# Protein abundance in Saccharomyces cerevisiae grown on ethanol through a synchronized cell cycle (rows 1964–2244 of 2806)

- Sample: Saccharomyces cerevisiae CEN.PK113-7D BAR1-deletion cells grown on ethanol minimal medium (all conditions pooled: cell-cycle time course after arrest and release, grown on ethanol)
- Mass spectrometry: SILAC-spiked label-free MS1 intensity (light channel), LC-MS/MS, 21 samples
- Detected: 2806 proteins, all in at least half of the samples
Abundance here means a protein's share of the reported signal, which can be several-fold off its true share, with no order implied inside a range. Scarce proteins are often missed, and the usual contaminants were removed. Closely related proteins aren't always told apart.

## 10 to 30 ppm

| Gene name | Protein name |
| --- | --- |
| ARP4 | Actin-related protein 4 |
| ATG7 | Ubiquitin-like modifier-activating enzyme ATG7 |
| AYR1 | NADPH-dependent 1-acyldihydroxyacetone phosphate reductase |
| BAR1 | Barrierpepsin |
| BET3 | Trafficking protein particle complex subunit BET3 |
| BOI2 | BEM1-interacting protein 2 |
| BUD22 | Bud site selection protein 22 |
| CDC8 | Thymidylate kinase |
| CDC9 | DNA ligase 1 |
| CSE1 | Importin alpha re-exporter |
| DFR1 | Dihydrofolate reductase |
| EAF3 | Chromatin modification-related protein EAF3 |
| EFM4 | Protein-lysine N-methyltransferase EFM4 |
| EMP70 | Transmembrane 9 superfamily member 1 |
| ERG4 | Delta(24(24(1)))-sterol reductase ERG4 |
| GGA1 | ADP-ribosylation factor-binding protein GGA1 |
| GPA2 | Guanine nucleotide-binding protein alpha-2 subunit |
| GTT1 | Glutathione S-transferase 1 |
| HAT2 | Histone acetyltransferase type B subunit 2 |
| KCS1 | Inositol hexakisphosphate kinase 1 |
| KTR1 | Alpha-1,2 mannosyltransferase KTR1 |
| LSM6 | LSM complex subunit LSM6 |
| MDM20 | N-terminal acetyltransferase B complex subunit MDM20 |
| MDM35 | Mitochondrial distribution and morphology protein 35 |
| MDV1 | Mitochondrial division protein 1 |
| MED4 | Mediator of RNA polymerase II transcription subunit 4 |
| MGR3 | Mitochondrial inner membrane i-AAA protease supercomplex subunit MGR3 |
| MOD5 | tRNA dimethylallyltransferase |
| MOT2 | General negative regulator of transcription subunit 4 |
| MRH4 | ATP-dependent RNA helicase MRH4, mitochondrial |
| MSC3 | Meiotic sister-chromatid recombination protein 3 |
| MTO1 | Mitochondrial translation optimization protein 1 |
| MTR2 | mRNA transport regulator MTR2 |
| MXR2 | Peptide methionine sulfoxide reductase 2 |
| NCA2 | Nuclear control of ATPase protein 2 |
| NPY1 | NAD-capped RNA hydrolase NPY1 |
| NUP188 | Nucleoporin NUP188 |
| PAP1 | Poly(A) polymerase |
| PET117 | Protein PET117, mitochondrial |
| PGA3 | Plasma membrane-associated coenzyme Q6 reductase PGA3 |
| PLB1 | Lysophospholipase 1 |
| PPN1 | Endopolyphosphatase |
| REF2 | RNA end formation protein 2 |
| RFA3 | Replication factor A protein 3 |
| RIB2 | Bifunctional protein RIB2 |
| RPN14 | 26S proteasome regulatory subunit RPN14 |
| RSC2 | Chromatin structure-remodeling complex subunit RSC2 |
| RTK1 | Probable serine/threonine-protein kinase RTK1 |
| SEC9 | Protein transport protein SEC9 |
| SEM1 | 26S proteasome complex subunit SEM1 |
| SET2 | Histone-lysine N-methyltransferase, H3 lysine-36 specific |
| SGV1 | Serine/threonine-protein kinase BUR1 |
| SLC1 | 1-acyl-sn-glycerol-3-phosphate acyltransferase |
| SLH1 | RQC trigger complex helicase SLH1 |
| SRP14 | Signal recognition particle subunit SRP14 |
| SWD2 | COMPASS component SWD2 |
| TCB2 | Tricalbin-2 |
| TIM54 | Mitochondrial import inner membrane translocase subunit TIM54 |
| TUB4 | Tubulin gamma chain |
| VPS60 | Vacuolar protein-sorting-associated protein 60 |
| VPS9 | Vacuolar protein sorting-associated protein 9 |
| VTA1 | Vacuolar protein sorting-associated protein VTA1 |
| WTM2 | Transcriptional modulator WTM2 |
| YBR053C | Uncharacterized protein YBR053C |
| YDR115W | Large ribosomal subunit protein bL34m |
| YER079W | Uncharacterized protein YER079W |
| YIL055C | Uncharacterized protein YIL055C |
| YPT32 | GTP-binding protein YPT32/YPT11 |

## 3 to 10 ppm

| Gene name | Protein name |
| --- | --- |
| ACL4 | Assembly chaperone of RPL4 |
| AIM23 | Altered inheritance of mitochondria protein 23, mitochondrial |
| AIM32 | Altered inheritance of mitochondria protein 32 |
| AIM46 | Altered inheritance of mitochondria protein 46, mitochondrial |
| AOS1 | DNA damage tolerance protein RHC31 |
| APL5 | AP-3 complex subunit delta |
| ARA2 | D-arabinose 1-dehydrogenase |
| ARG2 | Amino-acid acetyltransferase, mitochondrial |
| ARI1 | NADPH-dependent aldehyde reductase ARI1 |
| ARP8 | Actin-like protein ARP8 |
| ASF1 | Histone chaperone ASF1 |
| ATG27 | Autophagy-related protein 27 |
| ATG8 | Autophagy-related protein 8 |
| ATP25 | ATPase synthesis protein 25, mitochondrial |
| BEM2 | GTPase-activating protein BEM2/IPL2 |
| BOI1 | BEM1-interacting protein 1 |
| BOS1 | Protein transport protein BOS1 |
| BUD14 | Bud site selection protein 14 |
| BUD21 | U3 small nucleolar RNA-associated protein 16 |
| BUD6 | Bud site selection protein 6 |
| BUL1 | Ubiquitin ligase-binding protein BUL1 |
| BUL2 | Ubiquitin ligase-binding protein BUL2 |
| CBP2 | Cytochrome B pre-mRNA-processing protein 2 |
| CDC36 | General negative regulator of transcription subunit 2 |
| CEX1 | Cytoplasmic export protein 1 |
| CFD1 | Cytosolic Fe-S cluster assembly factor CFD1 |
| CGI121 | EKC/KEOPS complex subunit CGI121 |
| CIS3 | Cell wall mannoprotein CIS3 |
| CPP1 | Lipid-anchored plasma membrane protein CPP1 |
| CRZ1 | Transcriptional regulator CRZ1 |
| CSF1 | Protein CSF1 |
| CSL4 | Exosome complex component CSL4 |
| CTR1 | Copper transport protein CTR1 |
| CUZ1 | CDC48-associated ubiquitin-like/zinc finger protein 1 |
| DBF2 | Cell cycle protein kinase DBF2 |
| DIA4 | Serine--tRNA ligase, mitochondrial |
| DPB4 | DNA polymerase epsilon subunit D |
| DPH1 | 2-(3-amino-3-carboxypropyl)histidine synthase subunit 1 |
| DPH6 | Diphthine--ammonia ligase |
| DSL1 | Protein transport protein DSL1 |
| DUS1 | tRNA-dihydrouridine(16/17) synthase [NAD(P)(+)] |
| ECM4 | Glutathione S-transferase omega-like 2 |
| ECT1 | Ethanolamine-phosphate cytidylyltransferase |
| EFM1 | Protein-lysine N-methyltransferase EFM1 |
| EFR3 | Protein EFR3 |
| EGO2 | Protein EGO2 |
| ELP4 | Elongator complex protein 4 |
| EUG1 | Protein disulfide-isomerase EUG1 |
| FSH2 | Family of serine hydrolases 2 |
| FYV7 | rRNA-processing protein FYV7 |
| FZF1 | Zinc finger protein FZF1 |
| GAS3 | Probable 1,3-beta-glucanosyltransferase GAS3 |
| GEP4 | Phosphatidylglycerophosphatase GEP4, mitochondrial |
| GIS2 | Zinc finger protein GIS2 |
| GPH1 | Glycogen phosphorylase |
| GPI16 | GPI transamidase component GPI16 |
| GSY2 | Glycogen [starch] synthase isoform 2 |
| HAL5 | Serine/threonine-protein kinase HAL5 |
| HCS1 | DNA polymerase alpha-associated DNA helicase A |
| HIF1 | HAT1-interacting factor 1 |
| HIS2 | Histidinol-phosphatase |
| HRK1 | Serine/threonine-protein kinase HRK1 |
| HRR25 | Casein kinase I homolog HRR25 |
| HUB1 | Ubiquitin-like modifier HUB1 |
| IGD1 | Inhibitor of glycogen debranching 1 |
| ISA2 | Iron-sulfur assembly protein 2 |
| IST1 | Vacuolar protein sorting-associated protein IST1 |
| ISU2 | Iron sulfur cluster assembly protein 2, mitochondrial |
| KAP104 | Importin subunit beta-2 |
| KIN1 | Serine/threonine protein kinase KIN1 |
| KSS1 | Mitogen-activated protein kinase KSS1 |
| LAS17 | Proline-rich protein LAS17 |
| LOA1 | Lysophosphatidic acid:oleoyl-CoA acyltransferase 1 |
| MAD1 | Spindle assembly checkpoint component MAD1 |
| MAK3 | N-alpha-acetyltransferase 30 |
| MED11 | Mediator of RNA polymerase II transcription subunit 11 |
| MEF2 | Ribosome-releasing factor 2, mitochondrial |
| MET18 | DNA repair/transcription protein MET18/MMS19 |
| MIX23 | Mitochondrial intermembrane space cysteine motif-containing protein MIX23 |
| MLP2 | Protein MLP2 |
| MNN10 | Probable alpha-1,6-mannosyltransferase MNN10 |
| MNN5 | Alpha-1,2-mannosyltransferase MNN5 |
| MPD1 | Protein disulfide-isomerase MPD1 |
| MRM1 | rRNA methyltransferase 1, mitochondrial |
| MRS6 | Rab proteins geranylgeranyltransferase component A |
| MSE1 | Glutamate--tRNA ligase, mitochondrial |
| MSP1 | Outer mitochondrial transmembrane helix translocase |
| MTC3 | Maintenance of telomere capping protein 3, mitochondrial |
| MTF1 | Mitochondrial transcription factor 1 |
| MUD2 | Splicing factor MUD2 |
| MUP1 | High-affinity methionine permease |
| MZM1 | Mitochondrial zinc maintenance protein 1, mitochondrial |
| NAM2 | Leucine--tRNA ligase, mitochondrial |
| NCB2 | Negative cofactor 2 complex subunit beta |
| NOC3 | Nucleolar complex-associated protein 3 |
| NPR1 | Nitrogen permease reactivator protein |
| NRK1 | Nicotinamide riboside kinase |
| NST1 | Stress response protein NST1 |
| NTH1 | Cytosolic neutral trehalase |
| NUP120 | Nucleoporin NUP120 |
| NUP170 | Nucleoporin NUP170 |
| NUP192 | Nucleoporin NUP192 |
| NUP49 | Nucleoporin NUP49/NSP49 |
| OPI1 | Transcriptional repressor OPI1 |
| OSM1 | Fumarate reductase 2 |
| OXA1 | Mitochondrial inner membrane protein OXA1 |
| PAL1 | Protein PAL1 |
| PAN2 | PAN2-PAN3 deadenylation complex catalytic subunit PAN2 |
| PBA1 | Proteasome chaperone 1 |
| PBR1 | Uncharacterized oxidoreductase YNL181W |
| PDE1 | 3',5'-cyclic-nucleotide phosphodiesterase 1 |
| PEA2 | Protein PEA2 |
| PEX11 | Peroxisomal membrane protein PMP27 |
| PEX30 | Peroxisomal membrane protein PEX30 |
| PHO91 | Low-affinity phosphate transporter PHO91 |
| PIB2 | Glutamine sensor PIB2 |
| PMC1 | Calcium-transporting ATPase 2 |
| PMT4 | Dolichyl-phosphate-mannose--protein mannosyltransferase 4 |
| POF1 | Nicotinamide mononucleotide adenylyltransferase |
| POM152 | Nucleoporin POM152 |
| PPM1 | Leucine carboxyl methyltransferase 1 |
| PTH2 | Peptidyl-tRNA hydrolase 2 |
| PXR1 | Protein PXR1 |
| RAD51 | DNA repair protein RAD51 |
| RAI1 | Decapping nuclease RAI1 |
| RCN2 | Regulator of calcineurin 2 |
| RER2 | Dehydrodolichyl diphosphate synthase complex subunit RER2 |
| REX2 | Oligoribonuclease, mitochondrial |
| RGA1 | Rho-type GTPase-activating protein 1 |
| RIA1 | Ribosome assembly protein 1 |
| RMT2 | Protein arginine N-methyltransferase 2 |
| ROT2 | Glucosidase 2 subunit alpha |
| RPB7 | DNA-directed RNA polymerase II subunit RPB7 |
| RPC17 | DNA-directed RNA polymerase III subunit RPC9 |
| RPC31 | DNA-directed RNA polymerase III subunit RPC7 |
| RPC82 | DNA-directed RNA polymerase III subunit RPC3 |
| RPF1 | Ribosome production factor 1 |
| RPP1 | Ribonuclease P/MRP protein subunit RPP1 |
| RRP1 | Ribosomal RNA-processing protein 1 |
| RRP8 | 25S rRNA (adenine(645)-N(1))-methyltransferase |
| RSC9 | Chromatin structure-remodeling complex subunit RSC9 |
| RSM22 | Ribosome assembly protein RSM22, mitochondrial |
| RTS1 | Serine/threonine-protein phosphatase 2A 56 kDa regulatory subunit delta isoform |
| RTT10 | tRNA (34-2'-O)-methyltransferase regulator RTT10 |
| SAF1 | SCF-associated factor 1 |
| SAM4/YMR321C | Homocysteine S-methyltransferase 2 |
| SAP190 | SIT4-associating protein SAP190 |
| SBH2 | Protein transport protein SBH2 |
| SCS7 | Ceramide very long chain fatty acid hydroxylase SCS7 |
| SEC15 | Exocyst complex component SEC15 |
| SEC2 | Rab guanine nucleotide exchange factor SEC2 |
| SFH1 | Chromatin structure-remodeling complex subunit SFH1 |
| SIL1 | Nucleotide exchange factor SIL1 |
| SIP5 | Protein SIP5 |
| SIR2 | NAD-dependent histone deacetylase SIR2 |
| SIS2 | Phosphopantothenoylcysteine decarboxylase subunit SIS2 |
| SIT4 | Serine/threonine-protein phosphatase PP1-1 |
| SKI2 | Antiviral helicase SKI2 |
| SMD2 | Small nuclear ribonucleoprotein Sm D2 |
| SMD3 | Small nuclear ribonucleoprotein Sm D3 |
| SML1 | Ribonucleotide reductase inhibitor protein SML1 |
| SMY1 | Kinesin-related protein SMY1 |
| SPC2 | Signal peptidase complex subunit 2 |
| SSU72 | RNA polymerase II subunit A C-terminal domain phosphatase SSU72 |
| STE12 | Protein STE12 |
| STE18 | Guanine nucleotide-binding protein subunit gamma |
| STE24 | CAAX prenyl protease 1 |
| SUS1 | SAGA complex subunit SUS1 |
| SWH1 | Oxysterol-binding protein homolog 1 |
| TCM62 | Mitochondrial chaperone TCM62 |
| TDA2 | Topoisomerase I damage affected protein 2 |
| TFB3 | RNA polymerase II transcription factor B subunit 3 |
| THI80 | Thiamine pyrophosphokinase |
| TMC1 | AN1-type zinc finger protein TMC1 |
| TOA2 | Transcription initiation factor IIA subunit 2 |
| TPT1 | tRNA 2'-phosphotransferase |
| TRM3 | tRNA (guanosine(18)-2'-O)-methyltransferase |
| TRP1 | N-(5'-phosphoribosyl)anthranilate isomerase |
| TRS120 | Trafficking protein particle complex II-specific subunit 120 |
| TSR2 | Pre-rRNA-processing protein TSR2 |
| TSR3 | 18S rRNA aminocarboxypropyltransferase |
| UBP10 | Ubiquitin carboxyl-terminal hydrolase 10 |
| UGO1 | Mitochondrial fusion and transport protein UGO1 |
| UTH1 | Probable secreted beta-glucosidase UTH1 |
| VHS3 | Phosphopantothenoylcysteine decarboxylase subunit VHS3 |
| VMS1 | tRNA endonuclease VMS1 |
| VPS53 | Vacuolar protein sorting-associated protein 53 |
| VPS64 | Vacuolar protein sorting-associated protein 64 |
| VTC1 | Vacuolar transporter chaperone complex subunit 1 |
| VTI1 | t-SNARE VTI1 |
| WHI3 | Protein WHI3 |
| XDJ1 | DnaJ protein homolog XDJ1 |
| YAH1 | Adrenodoxin homolog, mitochondrial |
| YBL028C | UPF0642 protein YBL028C |
| YBR096W | Probable thioesterase YBR096W |
| YBR242W | 5'-deoxynucleotidase YBR242W |
| YBR255C-A | Uncharacterized protein YBR255C-A |
| YCK1 | Casein kinase I homolog 1 |
| YCK3 | Casein kinase I homolog 3 |
| YDR476C | Uncharacterized protein YDR476C |
| YGL108C | Uncharacterized protein YGL108C |
| YGR017W | Uncharacterized protein YGR017W |
| YHR033W | Uncharacterized protein YHR033W |
| YIL002W-A | Uncharacterized protein YIL002W-A |
| YJR142W | Uncharacterized protein YJR142W |
| YKL023W | Uncharacterized protein YKL023W |
| YMR124W | Uncharacterized protein YMR124W |
| YMR295C | Uncharacterized protein YMR295C |
| YNL035C | Uncharacterized WD repeat-containing protein YNL035C |
| YRB30 | Ran-specific GTPase-activating protein 30 |
| YTA6 | Probable 26S proteasome subunit YTA6 |
| YUH1 | Ubiquitin carboxyl-terminal hydrolase YUH1 |
| ZNG1 | Zinc-regulated GTPase metalloprotein activator 1 |